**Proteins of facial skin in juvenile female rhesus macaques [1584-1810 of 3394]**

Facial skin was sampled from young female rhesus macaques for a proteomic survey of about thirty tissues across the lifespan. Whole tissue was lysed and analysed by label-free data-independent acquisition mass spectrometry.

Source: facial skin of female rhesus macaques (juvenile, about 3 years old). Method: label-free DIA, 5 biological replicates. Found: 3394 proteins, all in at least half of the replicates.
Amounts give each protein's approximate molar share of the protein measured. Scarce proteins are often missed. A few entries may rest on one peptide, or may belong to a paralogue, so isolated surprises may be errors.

Acid ceramidase (ASAH1): 16 ppm; ATP binding cassette subfamily F member 1 (ABCF1): 16 ppm; Myomesin-1 (EGK_09552): 16 ppm; Coatomer subunit beta (COPB1): 16 ppm; Dipeptidyl peptidase 1 (CTSC): 15 ppm; A0A1D5Q335: 15 ppm; A0A1D5RGD0: 15 ppm; RNA helicase (DDX19A): 15 ppm; A0A1D5QUA3: 15 ppm; Apolipoprotein C-I, basic form (APOC1B): 15 ppm; Early endosome antigen 1 (EEA1): 15 ppm; Cytoplasmic aconitate hydratase (ACO1): 15 ppm; Aminopeptidase (ANPEP): 15 ppm; MacroH2A.1 histone (MACROH2A1): 15 ppm.
Ras-related protein Rab (RAB32): 15 ppm; A0A1D5RG16: 15 ppm; Dehydrogenase/reductase 7 (DHRS7): 15 ppm; Nucleolar protein 56 (NOP56): 15 ppm; Dynactin subunit 1 (DCTN1): 15 ppm; FACT complex subunit SSRP1 (SSRP1): 15 ppm; Ladinin-1 (LAD1): 15 ppm; BolA-like protein 1 (BOLA1): 15 ppm; A0A1D5Q585: 15 ppm; F6QDA6: 15 ppm; PDZ and LIM domain protein 4 (PDLIM4): 15 ppm; A0A1D5RJI4: 15 ppm; Electrogenic aspartate/glutamate antiporter SLC25A13, mitochondrial (SLC25A13): 15 ppm; TBC1 domain family member 9B (TBC1D9B): 15 ppm.
C-type mannose receptor 2 (MRC2): 15 ppm; Pre-mRNA-splicing factor RBM22 (RBM22): 15 ppm; Heme-binding protein 1 (HEBP1): 15 ppm; H/ACA ribonucleoprotein complex subunit (GAR1): 15 ppm; Switch-associated protein 70 (SWAP70): 15 ppm; 6-phosphofructo-2-kinase/fructose-2,6-biphosphatase 1 (PFKFB1): 15 ppm; Ran GTPase-activating protein 1 (RANGAP1): 15 ppm; Insulin-like growth factor-binding protein 5 (IGFBP5): 15 ppm; 10-formyltetrahydrofolate dehydrogenase (ALDH1L1): 15 ppm; Dihydrolipoamide acetyltransferase component of pyruvate dehydrogenase complex (DBT): 15 ppm; Chromosome 1 C1orf116 homolog (C1H1orf116): 15 ppm; Proteasome subunit beta (PSMB3): 15 ppm; Thioredoxin reductase 1, cytoplasmic (EGK_04130): 15 ppm; A0A1D5QQ30: 15 ppm.
glycogenin glucosyltransferase (GYG1): 15 ppm; non-specific serine/threonine protein kinase (PAK2): 15 ppm; NADPH--cytochrome P450 reductase (POR): 15 ppm; A0A1D5Q0D8: 15 ppm; palmitoyl-CoA hydrolase (ACOT4): 15 ppm; Sorbin and SH3 domain containing 3 (SORBS3): 15 ppm; A0A1D5QJQ3: 15 ppm; Actin-related protein 2/3 complex subunit (ARPC1B): 15 ppm; Serine peptidase inhibitor Kazal type 5 (SPINK5): 15 ppm; A0A1D5Q231: 15 ppm; Eukaryotic translation initiation factor 3 subunit D (EIF3D): 15 ppm; F6PV37: 15 ppm; Crk-like protein (CRKL): 15 ppm; A0A1D5QF29: 15 ppm.
Sulfotransferase (LOC114669765): 15 ppm; CCHC-type zinc finger nucleic acid binding protein (CNBP): 15 ppm; I2CYY2: 15 ppm; Flotillin (FLOT2): 15 ppm; Leucine-rich repeat-containing protein 59 (LRRC59): 15 ppm; NADH dehydrogenase [ubiquinone] 1 alpha subcomplex subunit 6 (EGK_03108): 15 ppm; Voltage-dependent calcium channel subunit alpha-2/delta-1 (CACNA2D1): 15 ppm; Laminin subunit beta-3 (EGK_01700): 15 ppm; Sad1 and UNC84 domain containing 2 (SUN2): 15 ppm; G7MTQ3: 15 ppm; A0A1D5R6T2: 15 ppm; Polyadenylate-binding protein 5 (PABPC5): 15 ppm; F6ZD52: 15 ppm; A0A1D5Q9F0: 15 ppm.
Vesicle-trafficking protein SEC22b (SEC22B): 15 ppm; Guanine nucleotide-binding protein subunit alpha (GNAQ): 15 ppm; General transcription factor II-I (GTF2I): 15 ppm; A0A1D5QL96: 15 ppm; Erythrocyte membrane protein band 4.1 like 1 (EPB41L1): 15 ppm; NEDD8-activating enzyme E1 catalytic subunit (UBA3): 15 ppm; A0A1D5Q150: 15 ppm; A0A1D5QV23: 15 ppm; MHC class II antigen (Mamu-DRA1): 14 ppm; Inositol-1-monophosphatase (IMPA2): 14 ppm; A0A1D5R1D9: 14 ppm; ADP-ribosylhydrolase ARH3 (EGK_00555): 14 ppm; Dimethylarginine dimethylaminohydrolase 1 (DDAH1): 14 ppm; Ras GTPase-activating protein-binding protein 1 (G3BP1): 14 ppm.
Arginine--tRNA ligase, cytoplasmic (RARS1): 14 ppm; A0A1D5QAT5: 14 ppm; Agrin (AGRN): 14 ppm; EPM2A interacting protein 1 (EPM2AIP1): 14 ppm; DCC-interacting protein 13-alpha (APPL1): 14 ppm; protein-synthesizing GTPase (EIF2S3): 14 ppm; SPARC (SPARC): 14 ppm; Dehydrogenase/reductase SDR family member 11 (DHRS11): 14 ppm; Vitellogenin domain-containing protein (EGK_05097): 14 ppm; Nuclear respiratory factor 1 (NRF1): 14 ppm; Coiled-coil domain-containing protein 93 (CCDC93): 14 ppm; Metadherin (MTDH): 14 ppm; Sorbin and SH3 domain containing 1 (SORBS1): 14 ppm; Tropomodulin-3 (TMOD3): 14 ppm.
Protein lin-7 homolog (LIN7C): 14 ppm; Echinoderm microtubule-associated protein-like 3 (EML3): 14 ppm; Arginase (ARG1): 14 ppm; Unconventional myosin-XVIIIa (MYO18A): 14 ppm; Protein dpy-30 homolog (DPY30): 14 ppm; Prostaglandin G/H synthase 1 (PTGS1): 14 ppm; A0A1D5QP93: 14 ppm; small monomeric GTPase (RAB1A): 14 ppm; Heterogeneous nuclear ribonucleoprotein A0 (HNRNPA0): 14 ppm; A0A1D5Q7M1: 14 ppm; A0A1D5REJ0: 14 ppm; Envoplakin (EGK_09000): 14 ppm; Protein SET (EGK_07308): 14 ppm; ATP synthase F(0) complex subunit e, mitochondrial (ATP5I): 14 ppm.
Conserved oligomeric Golgi complex subunit 2 (COG2): 14 ppm; Phosphorylase b kinase regulatory subunit (PHKB): 14 ppm; N-acylneuraminate cytidylyltransferase (CMAS): 14 ppm; Sulfotransferase (EGK_10842): 14 ppm; Formin homology 2 domain containing 1 (FHOD1): 14 ppm; Aspartyl aminopeptidase (DNPEP): 14 ppm; N-myc downstream regulated 1 (NDRG1): 14 ppm; Proteasome subunit beta (PSMB9): 14 ppm; Lysine--tRNA ligase (KARS): 14 ppm; Cysteine-rich tail protein 1 (EGK_07145): 14 ppm; Large ribosomal subunit protein mL37 (MRPL37): 14 ppm; Ubiquitin-like domain-containing CTD phosphatase 1 (UBLCP1): 14 ppm; A0A1D5Q761: 14 ppm; A0A1D5QJB5: 14 ppm.
Small muscular protein (SMPX): 14 ppm; Small nuclear ribonucleoprotein polypeptide A' (SNRPA1): 14 ppm; Histone deacetylase complex subunit SAP18 (SAP18): 14 ppm; A-kinase anchoring protein 12 (AKAP12): 14 ppm; Cytoplasmic protein (NCK1): 14 ppm; Protein scribble homolog (A0A1D5QGH4): 14 ppm; F6T624: 14 ppm; Protein unc-45 homolog A (EGK_17842): 14 ppm; von Willebrand factor (VWF): 14 ppm; IF rod domain-containing protein (EGK_08694): 14 ppm; Glucosamine-6-phosphate isomerase (GNPDA1): 14 ppm; Serine/threonine-protein phosphatase (PPP1CA): 14 ppm; G7N714: 14 ppm; Caspase-1 (LOC706971): 14 ppm.
Eukaryotic translation initiation factor 5 (EGK_18575): 14 ppm; Delta(14)-sterol reductase TM7SF2 (TM7SF2): 14 ppm; Methylthioribulose-1-phosphate dehydratase (APIP): 14 ppm; F7BN69: 14 ppm; SAP domain-containing ribonucleoprotein (SARNP): 14 ppm; Asparagine--tRNA ligase, cytoplasmic (NARS1): 14 ppm; Transmembrane protein 97 (TMEM97): 14 ppm; Alanine aminotransferase 1 (GPT): 14 ppm; F7GXP6: 14 ppm; Glutathione synthetase (GSS): 14 ppm; CDGSH iron-sulfur domain-containing protein 1 (UBE2D1): 14 ppm; Fibulin-1 (FBLN1): 14 ppm; Nestin (NES): 14 ppm; Inter-alpha-trypsin inhibitor heavy chain 5 (ITIH5): 14 ppm.
EF-hand domain-containing protein (EGK_08848): 14 ppm; Serum amyloid A protein (SAA4): 14 ppm; A0A1D5QE69: 14 ppm; Importin 7 (IPO7): 14 ppm; Macrophage mannose receptor 1 (MRC1): 14 ppm; Ribosome-binding protein 1 (RRBP1): 14 ppm; Plexin-B2 (PLXNB2): 14 ppm; Probable ATP-dependent RNA helicase DDX6 (EGK_06964): 14 ppm; A0A1D5R5B2: 14 ppm; Actin related protein 1B (ACTR1B): 14 ppm; Calcyclin-binding protein (CACYBP): 14 ppm; Adenylyl cyclase-associated protein (CAP2): 14 ppm; long-chain-fatty-acid--CoA ligase (ACSL3): 14 ppm; Heat shock protein beta-3 (HSPB3): 13 ppm.
Glycolipid transfer protein (EGK_04169): 13 ppm; NADH dehydrogenase [ubiquinone] 1 alpha subcomplex subunit 12 (NDUFA12): 13 ppm; Alpha-mannosidase (WDR83OS): 13 ppm; Nicastrin (NCSTN): 13 ppm; N-acetylglucosamine-6-phosphate deacetylase (TBC1D24): 13 ppm; A0A1D5QBM6: 13 ppm; A0A1D5QBF8: 13 ppm; A0A1D5Q7J2: 13 ppm; U6 snRNA-associated Sm-like protein LSm7 (LSM7): 13 ppm; Mitochondrial antiviral-signaling protein (EGK_02625): 13 ppm; ADP ribosylation factor GTPase activating protein 3 (PACSIN2): 13 ppm; Desmoglein 3 (DSG3): 13 ppm; Nucleobindin-1 (NUCB1): 13 ppm; Nicotinamide phosphoribosyltransferase (EGK_14023): 13 ppm.
Isocitrate dehydrogenase [NAD] subunit, mitochondrial (IDH3G): 13 ppm; AP-2 complex subunit alpha (AP2A1): 13 ppm; NADH dehydrogenase [ubiquinone] 1 beta subcomplex subunit 1 (NDUFB1): 13 ppm; Ataxin 2 like (ATXN2L): 13 ppm; 40S ribosomal protein S25 (EGK_01687): 13 ppm; Transportin 2 (TNPO2): 13 ppm; Muscleblind like splicing regulator 1 (MBNL1): 13 ppm; Nipsnap homolog 3B (LOC716188): 13 ppm; Exportin-2 (CSE1L): 13 ppm; F7FA51: 13 ppm; Dynamin-1-like protein (DNM1L): 13 ppm; Phospholipase B-like (PLBD1): 13 ppm; F7H802: 13 ppm; F7H7B1: 13 ppm.
Kininogen 1 (KNG1): 13 ppm; Kinectin 1 (KTN1): 13 ppm; Serine protease HTRA2, mitochondrial (HTRA2): 13 ppm; A0A1D5Q088: 13 ppm; Chloride intracellular channel protein (CLIC4): 13 ppm; Microtubule-associated protein (MAP4): 13 ppm; Ankyrin 2 (ANK2): 13 ppm; Scaffold protein ILK (ILK): 13 ppm; Mitogen-activated protein kinase 13 (MAPK13): 13 ppm; Large ribosomal subunit protein eL24 (A0A1D5Q6B6): 13 ppm; Protein RCC2 (RCC2): 13 ppm; Quinone oxidoreductase PIG3 isoform 1 (TP53I3): 13 ppm; Elongation factor Ts, mitochondrial (TSFM): 13 ppm; Spectrin alpha chain, non-erythrocytic 1 (SPTAN1): 13 ppm.
La ribonucleoprotein (SSB): 13 ppm; Thimet oligopeptidase (THOP1): 13 ppm; Vacuolar protein-sorting-associated protein 25 (VPS25): 13 ppm; F7GNZ9: 13 ppm; BCL2 like 13 (BCL2L13): 13 ppm; RNA-binding protein FXR1 (FXR1): 13 ppm; Delta(24)-sterol reductase (DHCR24): 13 ppm; ATP-dependent 6-phosphofructokinase (PFKP): 13 ppm; EF-hand domain family member D2 (EFHD2): 13 ppm; Guanidinoacetate N-methyltransferase (GAMT): 13 ppm; Nuclear factor 1 (NFIB): 13 ppm; Spectrin beta chain (SPTBN2): 13 ppm; Ig-like domain-containing protein (EGK_21164): 13 ppm; Adrenal ferredoxin (EGK_06873): 13 ppm.
PDS5 cohesin associated factor A (PDS5A): 13 ppm; Cathepsin V (CTSV): 13 ppm; Mitochondrial proton/calcium exchanger protein (LETM1): 13 ppm.